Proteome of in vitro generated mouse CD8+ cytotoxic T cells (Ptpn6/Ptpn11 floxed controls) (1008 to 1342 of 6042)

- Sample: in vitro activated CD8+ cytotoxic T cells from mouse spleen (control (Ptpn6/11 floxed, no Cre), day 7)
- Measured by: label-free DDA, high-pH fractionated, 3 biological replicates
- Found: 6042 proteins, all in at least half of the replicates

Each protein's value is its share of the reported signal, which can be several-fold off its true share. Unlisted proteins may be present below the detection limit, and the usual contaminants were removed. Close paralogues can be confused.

| symbol | protein | share (ppm) |
| --- | --- | --- |
| Ccar2 | Cell cycle and apoptosis regulator protein 2 | 130 |
| Ap2m1 | AP-2 complex subunit mu | 130 |
| Dld | Dihydrolipoyl dehydrogenase, mitochondrial | 130 |
| Iqgap2 | Ras GTPase-activating-like protein IQGAP2 | 130 |
| Prkar1a | cAMP-dependent protein kinase type I-alpha regulatory subunit | 130 |
| Prkacb | cAMP-dependent protein kinase catalytic subunit beta | 130 |
| Ppp2r1b | Serine/threonine-protein phosphatase 2A 65 kDa regulatory subunit A beta isoform | 130 |
| Acaa2 | 3-ketoacyl-CoA thiolase, mitochondrial | 130 |
| Arhgef6 | Rho guanine nucleotide exchange factor 6 | 130 |
| Aimp2 | Aminoacyl tRNA synthase complex-interacting multifunctional protein 2 | 130 |
| Acsl5 | Long-chain-fatty-acid--CoA ligase 5 | 130 |
| Dctn1 | Dynactin subunit 1 | 130 |
| Ptpa | Serine/threonine-protein phosphatase 2A activator | 130 |
| Psmd14 | 26S proteasome non-ATPase regulatory subunit 14 | 130 |
| Prpf6 | Pre-mRNA-processing factor 6 | 130 |
| Zc3hav1 | Zinc finger CCCH-type antiviral protein 1 | 130 |
| H2-Q7/H2-Q9 | H-2 class I histocompatibility antigen, Q7 alpha chain | 130 |
| Esd | S-formylglutathione hydrolase | 130 |
| Arpp19 | cAMP-regulated phosphoprotein 19 | 130 |
| Slc25a4 | ADP/ATP translocase 1 | 130 |
| Rpa2 | Replication protein A 32 kDa subunit | 130 |
| Apex1 | DNA repair nuclease/redox regulator APEX1 | 130 |
| Pds5b | Sister chromatid cohesion protein PDS5 homolog B | 130 |
| Ctps1 | CTP synthase 1 | 130 |
| Bop1 | Ribosome biogenesis protein BOP1 | 130 |
| Far1 | Fatty acyl-CoA reductase 1 | 120 |
| Pycard | Apoptosis-associated speck-like protein containing a CARD | 120 |
| Spn | Leukosialin | 120 |
| Twf2 | Twinfilin-2 | 120 |
| Stat5a | Signal transducer and activator of transcription 5A | 120 |
| Ppp6c | Serine/threonine-protein phosphatase 6 catalytic subunit | 120 |
| Son | Protein SON | 120 |
| Spcs2 | Signal peptidase complex subunit 2 | 120 |
| Slc16a1 | Monocarboxylate transporter 1 | 120 |
| Hmga1 | High mobility group protein HMG-I/HMG-Y | 120 |
| Rsu1 | Ras suppressor protein 1 | 120 |
| Ap1g1 | AP-1 complex subunit gamma-1 | 120 |
| Nub1 | NEDD8 ultimate buster 1 | 120 |
| Cbl | E3 ubiquitin-protein ligase CBL | 120 |
| Lrrc47 | Leucine-rich repeat-containing protein 47 | 120 |
| Dnm1l | Dynamin-1-like protein | 120 |
| Arhgap1 | Rho GTPase-activating protein 1 | 120 |
| Fkbp2 | Peptidyl-prolyl cis-trans isomerase FKBP2 | 120 |
| Psmb9 | Proteasome subunit beta type-9 | 120 |
| Rpl38 | Large ribosomal subunit protein eL38 | 120 |
| Glg1 | Golgi apparatus protein 1 | 120 |
| Cox6b1 | Cytochrome c oxidase subunit 6B1 | 120 |
| Hnrnpr | Heterogeneous nuclear ribonucleoprotein Q | 120 |
| Myo1f | Unconventional myosin-If | 120 |
| Tra2b | Transformer-2 protein homolog beta | 120 |
| Ddx23 | Probable ATP-dependent RNA helicase DDX23 | 120 |
| Acat2 | Acetyl-CoA acetyltransferase, cytosolic | 120 |
| Tmed9 | Transmembrane emp24 domain-containing protein 9 | 120 |
| Rrp1b | Ribosomal RNA processing protein 1 homolog B | 120 |
| Atp1b3 | Sodium/potassium-transporting ATPase subunit beta-3 | 120 |
| Metap2 | Methionine aminopeptidase 2 | 120 |
| Sun2 | SUN domain-containing protein 2 | 120 |
| Rab27a | Ras-related protein Rab-27A | 120 |
| Akr1a1 | Aldo-keto reductase family 1 member A1 | 120 |
| Usp7 | Ubiquitin carboxyl-terminal hydrolase 7 | 120 |
| Drg1 | Developmentally-regulated GTP-binding protein 1 | 120 |
| Glo1 | Lactoylglutathione lyase | 120 |
| Nrdc | Nardilysin | 120 |
| Adprh | ADP-ribosylhydrolase ARH1 | 120 |
| Sp110 | Sp110 nuclear body protein | 120 |
| Thop1 | Thimet oligopeptidase | 120 |
| Srrm1 | Serine/arginine repetitive matrix protein 1 | 120 |
| Nudt21 | Cleavage and polyadenylation specificity factor subunit 5 | 120 |
| Pcnp | PEST proteolytic signal-containing nuclear protein | 120 |
| Vrk1 | Serine/threonine-protein kinase VRK1 | 120 |
| Tbcb | Tubulin-folding cofactor B | 120 |
| Rpl22l1 | Ribosomal protein eL22-like 1 | 120 |
| Ncaph | Condensin complex subunit 2 | 120 |
| U2surp | U2 snRNP-associated SURP motif-containing protein | 120 |
| Prdx3 | Thioredoxin-dependent peroxide reductase, mitochondrial | 120 |
| Hells | Lymphocyte-specific helicase | 120 |
| Cbfb | Core-binding factor subunit beta | 120 |
| Hspbp1 | Hsp70-binding protein 1 | 120 |
| Fkbp8 | Peptidyl-prolyl cis-trans isomerase FKBP8 | 120 |
| Coro1b | Coronin-1B | 120 |
| Sdf2l1 | Stromal cell-derived factor 2-like protein 1 | 120 |
| Atp6v1e1 | V-type proton ATPase subunit E 1 | 120 |
| Slc25a12 | Electrogenic aspartate/glutamate antiporter SLC25A12, mitochondrial | 120 |
| Wdr36 | WD repeat domain 36 | 110 |
| Ptpn6 | Tyrosine-protein phosphatase non-receptor type 6 | 110 |
| Sap18 | Histone deacetylase complex subunit SAP18 | 110 |
| Gls | Glutaminase kidney isoform, mitochondrial | 110 |
| Itgb1 | Integrin beta-1 | 110 |
| Snrpg | Small nuclear ribonucleoprotein G | 110 |
| Pabpn1 | Polyadenylate-binding protein 2 | 110 |
| Bola2 | BolA-like protein 2 | 110 |
| Uchl3/Uchl4 | Ubiquitin carboxyl-terminal hydrolase isozyme L3 | 110 |
| Baz1a | Bromodomain adjacent to zinc finger domain protein 1A | 110 |
| Nup62 | Nuclear pore glycoprotein p62 | 110 |
| Nutf2 | Nuclear transport factor 2 | 110 |
| Irgm1 | Immunity-related GTPase family M protein 1 | 110 |
| Sting1 | Stimulator of interferon genes protein | 110 |
| Lypla2 | Acyl-protein thioesterase 2 | 110 |
| Mdn1 | Midasin | 110 |
| Pitpnb | Phosphatidylinositol transfer protein beta isoform | 110 |
| Sri | Sorcin | 110 |
| Dnajc3 | DnaJ homolog subfamily C member 3 | 110 |
| Apbb1ip | Amyloid beta A4 precursor protein-binding family B member 1-interacting protein | 110 |
| Ptk2b | Protein-tyrosine kinase 2-beta | 110 |
| Magoh/Magohb | Protein mago nashi homolog | 110 |
| Pfdn1 | Prefoldin subunit 1 | 110 |
| Prpf31 | U4/U6 small nuclear ribonucleoprotein Prp31 | 110 |
| Stoml2 | Stomatin-like protein 2, mitochondrial | 110 |
| Usp9x | Ubiquitin carboxyl-terminal hydrolase 9X | 110 |
| Prpf4 | U4/U6 small nuclear ribonucleoprotein Prp4 | 110 |
| Npepps | Puromycin-sensitive aminopeptidase | 110 |
| Msh2 | DNA mismatch repair protein Msh2 | 110 |
| Pgls | 6-phosphogluconolactonase | 110 |
| Ddt | D-dopachrome decarboxylase | 110 |
| Smarcc2 | SWI/SNF complex subunit SMARCC2 | 110 |
| Snx2 | Sorting nexin-2 | 110 |
| Plac8 | Placenta-specific gene 8 protein | 110 |
| Vapa | Vesicle-associated membrane protein-associated protein A | 110 |
| Cnn2 | Calponin-2 | 110 |
| Vbp1 | Prefoldin subunit 3 | 110 |
| Rfc4 | Replication factor C subunit 4 | 110 |
| Hm13 | Signal peptide peptidase | 110 |
| Timm13 | Mitochondrial import inner membrane translocase subunit Tim13 | 110 |
| Ripk3 | Receptor-interacting serine/threonine-protein kinase 3 | 110 |
| Safb | Scaffold attachment factor B1 | 110 |
| Cpsf6 | Cleavage and polyadenylation specificity factor subunit 6 | 110 |
| Polr2e | DNA-directed RNA polymerases I, II, and III subunit RPABC1 | 110 |
| Sec22b | Vesicle-trafficking protein SEC22b | 110 |
| Ythdf2 | YTH domain-containing family protein 2 | 110 |
| Rif1 | Telomere-associated protein RIF1 | 110 |
| Chchd3 | MICOS complex subunit Mic19 | 110 |
| Edc4 | Enhancer of mRNA-decapping protein 4 | 110 |
| Rrp9 | U3 small nucleolar RNA-interacting protein 2 | 110 |
| Ppp2r2a | Serine/threonine-protein phosphatase 2A 55 kDa regulatory subunit B alpha isoform | 110 |
| Cyp51a1 | Lanosterol 14-alpha demethylase | 110 |
| Oxsr1 | Serine/threonine-protein kinase OSR1 | 110 |
| Xrn2 | 5'-3' exoribonuclease 2 | 110 |
| Snrnp40 | U5 small nuclear ribonucleoprotein 40 kDa protein | 110 |
| Xpo5 | Exportin-5 | 110 |
| Rfc5 | Replication factor C subunit 5 | 110 |
| Por | NADPH--cytochrome P450 reductase | 110 |
| Rab1b | Ras-related protein Rab-1B | 110 |
| Nup133 | Nuclear pore complex protein Nup133 | 110 |
| Slk | STE20-like serine/threonine-protein kinase | 110 |
| Gtf2f2 | General transcription factor IIF subunit 2 | 110 |
| Brix1 | Ribosome biogenesis protein BRX1 homolog | 100 |
| Kpna4 | Importin subunit alpha-3 | 100 |
| Tax1bp1 | Tax1-binding protein 1 homolog | 100 |
| Actl6a | Actin-like protein 6A | 100 |
| Cyb5a | Cytochrome b5 | 100 |
| Atad3a | ATPase family AAA domain-containing protein 3A | 100 |
| Mrpl12 | Large ribosomal subunit protein bL12m | 100 |
| Ppp1r8 | Nuclear inhibitor of protein phosphatase 1 | 100 |
| Nucks1 | Nuclear ubiquitous casein and cyclin-dependent kinase substrate 1 | 100 |
| Arf5 | ADP-ribosylation factor 5 | 100 |
| Dis3 | Exosome complex exonuclease RRP44 | 100 |
| Lsm8 | U6 snRNA-associated Sm-like protein LSm8 | 100 |
| Clic4 | Chloride intracellular channel protein 4 | 100 |
| Prpf3 | U4/U6 small nuclear ribonucleoprotein Prp3 | 100 |
| Ubap2 | Ubiquitin-associated protein 2 | 100 |
| Ipo9 | Importin-9 | 100 |
| Gtpbp1 | GTP-binding protein 1 | 100 |
| Rab2a | Ras-related protein Rab-2A | 100 |
| Agps | Alkyldihydroxyacetonephosphate synthase, peroxisomal | 100 |
| Ifitm2 | Interferon-induced transmembrane protein 2 | 100 |
| Stk39 | STE20/SPS1-related proline-alanine-rich protein kinase | 100 |
| Lsm3 | U6 snRNA-associated Sm-like protein LSm3 | 100 |
| Tbc1d10c | Carabin | 100 |
| Exosc10 | Exosome complex component 10 | 100 |
| Adrm1 | Proteasomal ubiquitin receptor ADRM1 | 100 |
| Ubqln1 | Ubiquilin-1 | 100 |
| Psph | Phosphoserine phosphatase | 100 |
| Stk24 | Serine/threonine-protein kinase 24 | 100 |
| Trmt112 | Multifunctional methyltransferase subunit TRM112-like protein | 100 |
| Pacsin2 | Protein kinase C and casein kinase substrate in neurons protein 2 | 100 |
| Hsd17b12 | Very-long-chain 3-oxoacyl-CoA reductase | 100 |
| Nhp2 | H/ACA ribonucleoprotein complex subunit 2 | 100 |
| Tpx2 | Targeting protein for Xklp2 | 100 |
| Nifk | MKI67 FHA domain-interacting nucleolar phosphoprotein | 100 |
| Rbm8a | RNA-binding protein 8A | 100 |
| Napa | Alpha-soluble NSF attachment protein | 100 |
| Rad21 | Double-strand-break repair protein rad21 homolog | 100 |
| Sucla2 | Succinate--CoA ligase [ADP-forming] subunit beta, mitochondrial | 99 |
| Nampt | Nicotinamide phosphoribosyltransferase | 99 |
| Timm50 | Mitochondrial import inner membrane translocase subunit TIM50 | 99 |
| Gzme | Granzyme E | 99 |
| Ppp5c | Serine/threonine-protein phosphatase 5 | 99 |
| Gsto1 | Glutathione S-transferase omega-1 | 99 |
| Mcmbp | Mini-chromosome maintenance complex-binding protein | 99 |
| Qdpr | Dihydropteridine reductase | 98 |
| Snx1 | Sorting nexin-1 | 98 |
| Crnkl1 | Crooked neck-like protein 1 | 98 |
| Lpxn | Leupaxin | 98 |
| Utp20 | Small subunit processome component 20 homolog | 98 |
| Cul1 | Cullin-1 | 98 |
| Txndc17 | Thioredoxin domain-containing protein 17 | 98 |
| Gemin5 | Gem-associated protein 5 | 97 |
| Oxct1 | Succinyl-CoA:3-ketoacid coenzyme A transferase 1, mitochondrial | 97 |
| Rbpj | Recombining binding protein suppressor of hairless | 97 |
| Calu | Calumenin | 97 |
| Txndc5 | Thioredoxin domain-containing protein 5 | 97 |
| Cul4b | Cullin-4B | 97 |
| Atp5f1d | ATP synthase F(1) complex subunit delta, mitochondrial | 97 |
| Surf4 | Surfeit locus protein 4 | 97 |
| Acaa1a/Acaa1b | 3-ketoacyl-CoA thiolase A, peroxisomal | 96 |
| Mtdh | Protein LYRIC | 96 |
| Ccar1 | Cell division cycle and apoptosis regulator protein 1 | 96 |
| Psmb7 | Proteasome subunit beta type-7 | 96 |
| Skp1 | S-phase kinase-associated protein 1 | 96 |
| Crlf3 | Cytokine receptor-like factor 3 | 96 |
| Scfd1 | Sec1 family domain-containing protein 1 | 96 |
| Lman1 | Protein ERGIC-53 | 95 |
| Ap1m1 | AP-1 complex subunit mu-1 | 95 |
| Bdh1 | D-beta-hydroxybutyrate dehydrogenase, mitochondrial | 95 |
| Tomm70 | Mitochondrial import receptor subunit TOM70 | 95 |
| Fxr1 | RNA-binding protein FXR1 | 95 |
| Nol6 | Nucleolar protein 6 | 95 |
| Ilk | Scaffold protein ILK | 95 |
| Cnp | 2',3'-cyclic-nucleotide 3'-phosphodiesterase | 95 |
| Bms1 | BMS1 homolog, ribosome assembly protein (Yeast) | 95 |
| Map1s | Microtubule-associated protein 1S | 95 |
| Coa7 | Cytochrome c oxidase assembly factor 7 | 95 |
| Zpr1 | Zinc finger protein ZPR1 | 95 |
| Trip12 | E3 ubiquitin-protein ligase TRIP12 | 95 |
| Eef1e1 | Eukaryotic translation elongation factor 1 epsilon-1 | 95 |
| Pbdc1 | Protein PBDC1 | 94 |
| Naa10 | N-alpha-acetyltransferase 10 | 94 |
| Cstb | Cystatin-B | 94 |
| Atp6v1b2 | V-type proton ATPase subunit B, brain isoform | 94 |
| Apeh | Acylamino-acid-releasing enzyme | 94 |
| Mri1 | Methylthioribose-1-phosphate isomerase | 94 |
| Tecr | Very-long-chain enoyl-CoA reductase | 94 |
| Ikzf1 | DNA-binding protein Ikaros | 94 |
| Wdhd1 | WD repeat and HMG-box DNA-binding protein 1 | 94 |
| Ogfr | Opioid growth factor receptor | 94 |
| Psmb6 | Proteasome subunit beta type-6 | 94 |
| Cul3 | Cullin-3 | 94 |
| Mcts1 | Malignant T-cell-amplified sequence 1 | 94 |
| RTRAF | RNA transcription, translation and transport factor protein | 94 |
| Ap2a2 | AP-2 complex subunit alpha-2 | 93 |
| Cmas | N-acylneuraminate cytidylyltransferase | 93 |
| Nudt5 | ADP-sugar pyrophosphatase | 93 |
| Tomm40 | Mitochondrial import receptor subunit TOM40 homolog | 93 |
| Gfm1 | Elongation factor G, mitochondrial | 93 |
| Vps29 | Vacuolar protein sorting-associated protein 29 | 93 |
| Acadvl | Very long-chain specific acyl-CoA dehydrogenase, mitochondrial | 93 |
| Def6 | Differentially expressed in FDCP 6 | 92 |
| Arid1a | AT-rich interactive domain-containing protein 1A | 92 |
| Sec13 | Protein SEC13 homolog | 92 |
| Ppp1r12a | Protein phosphatase 1 regulatory subunit 12A | 92 |
| Serpinb6 | Serpin B6 | 92 |
| Unc13d | Protein unc-13 homolog D | 92 |
| Pin4 | Peptidyl-prolyl cis-trans isomerase NIMA-interacting 4 | 92 |
| Gmds | GDP-mannose 4,6 dehydratase | 92 |
| Jpt1 | Jupiter microtubule associated homolog 1 | 91 |
| Ppp6r3 | Serine/threonine-protein phosphatase 6 regulatory subunit 3 | 91 |
| Erp29 | Endoplasmic reticulum resident protein 29 | 91 |
| Vps4b | Vacuolar protein sorting-associated protein 4B | 91 |
| Bud31 | Protein BUD31 homolog | 91 |
| Ndufv1 | NADH dehydrogenase [ubiquinone] flavoprotein 1, mitochondrial | 91 |
| Tsn | Translin | 91 |
| Sart3 | Spliceosome associated factor 3, U4/U6 recycling protein | 91 |
| Cycs | Cytochrome c, somatic | 91 |
| Rtn3 | Reticulon-3 | 91 |
| Pafah1b2 | Platelet-activating factor acetylhydrolase IB subunit alpha2 | 90 |
| Atox1 | Copper transport protein ATOX1 | 90 |
| Scp2 | Sterol carrier protein 2 | 90 |
| Ripk1 | Receptor-interacting serine/threonine-protein kinase 1 | 90 |
| Afg2a | ATPase family gene 2 protein homolog A | 90 |
| Supt6h | Transcription elongation factor SPT6 | 90 |
| Ehd4 | EH domain-containing protein 4 | 90 |
| Atp5mg | ATP synthase F(0) complex subunit g, mitochondrial | 90 |
| Riox2 | Ribosomal oxygenase 2 | 89 |
| Ptpn1 | Tyrosine-protein phosphatase non-receptor type 1 | 89 |
| Mov10 | Putative helicase MOV-10 | 89 |
| Hnrnpll | Heterogeneous nuclear ribonucleoprotein L-like | 89 |
| Mogs | Mannosyl-oligosaccharide glucosidase | 89 |
| Nup54 | Nuclear pore complex protein Nup54 | 89 |
| Sec23ip | SEC23-interacting protein | 88 |
| Cd247 | T-cell surface glycoprotein CD3 zeta chain | 88 |
| Itpa | Inosine triphosphate pyrophosphatase | 88 |
| Luc7l3 | Luc7-like protein 3 | 88 |
| Map2k2 | Dual specificity mitogen-activated protein kinase kinase 2 | 88 |
| Aip | AH receptor-interacting protein | 88 |
| Kif4 | Chromosome-associated kinesin KIF4 | 88 |
| Elp1 | Elongator complex protein 1 | 88 |
| Dlst | Dihydrolipoyllysine-residue succinyltransferase component of 2-oxoglutarate dehydrogenase complex, mitochondrial | 88 |
| Gnpda1 | Glucosamine-6-phosphate deaminase 1 | 88 |
| Usp15 | Ubiquitin carboxyl-terminal hydrolase 15 | 88 |
| Spcs3 | Signal peptidase complex subunit 3 | 87 |
| Prkcq | Protein kinase C theta type | 87 |
| Nomo1 | BOS complex subunit NOMO1 | 87 |
| Thumpd1 | THUMP domain-containing protein 1 | 87 |
| Srpra | Signal recognition particle receptor subunit alpha | 87 |
| Poldip3 | Polymerase delta-interacting protein 3 | 87 |
| Rbm28 | RNA-binding protein 28 | 87 |
| Nemf | Ribosome quality control complex subunit NEMF | 86 |
| Wdr77 | Methylosome protein WDR77 | 86 |
| Utp15 | U3 small nucleolar RNA-associated protein 15 homolog | 86 |
| Tuba1c | Tubulin alpha-1C chain | 86 |
| Gmppb | Mannose-1-phosphate guanylyltransferase catalytic subunit beta | 86 |
| Git2 | ARF GTPase-activating protein GIT2 | 86 |
| Snx3 | Sorting nexin-3 | 86 |
| Map2k1 | Dual specificity mitogen-activated protein kinase kinase 1 | 86 |
| Pdcd10 | Programmed cell death protein 10 | 86 |
| Safb2 | Scaffold attachment factor B2 | 86 |
| Suclg2 | Succinate--CoA ligase [GDP-forming] subunit beta, mitochondrial | 86 |
| Stim1 | Stromal interaction molecule 1 | 86 |
| Pld3 | 5'-3' exonuclease PLD3 | 85 |
| Eif2b4 | Translation initiation factor eIF2B subunit delta | 85 |
| Slc7a5 | Large neutral amino acids transporter small subunit 1 | 85 |
| Hnrnpdl | Heterogeneous nuclear ribonucleoprotein D-like | 85 |
| Acap1 | Arf-GAP with coiled-coil, ANK repeat and PH domain-containing protein 1 | 85 |
| Sdhb | Succinate dehydrogenase [ubiquinone] iron-sulfur subunit, mitochondrial | 85 |
| Grhpr | Glyoxylate reductase/hydroxypyruvate reductase | 84 |
| Nup107 | Nuclear pore complex protein Nup107 | 84 |
| Rae1 | mRNA export factor | 84 |
| Fam162a | Protein FAM162A | 84 |
| Mt2 | Metallothionein-2 | 84 |
| Plcg1 | 1-phosphatidylinositol 4,5-bisphosphate phosphodiesterase gamma-1 | 84 |
| Slc1a5 | Neutral amino acid transporter B(0) | 84 |
| Smarcd2 | SWI/SNF-related matrix-associated actin-dependent regulator of chromatin subfamily D member 2 | 84 |
| Cox5b | Cytochrome c oxidase subunit 5B, mitochondrial | 84 |
| Cops2 | COP9 signalosome complex subunit 2 | 84 |
| Bysl | Bystin | 84 |
| Stxbp2 | Syntaxin-binding protein 2 | 84 |
| Lsm4 | U6 snRNA-associated Sm-like protein LSm4 | 84 |
| Scd2/Scd3 | Stearoyl-CoA desaturase 2 | 83 |
| Rab18 | Ras-related protein Rab-18 | 83 |
| Sbds | Ribosome maturation protein SBDS | 83 |
| Zc3h18 | Zinc finger CCCH domain-containing protein 18 | 83 |
| Plrg1 | Pleiotropic regulator 1 | 83 |
| Arrb2 | Beta-arrestin-2 | 83 |
| Ddx47 | Probable ATP-dependent RNA helicase DDX47 | 83 |
| Gapvd1 | GTPase-activating protein and VPS9 domain-containing protein 1 | 83 |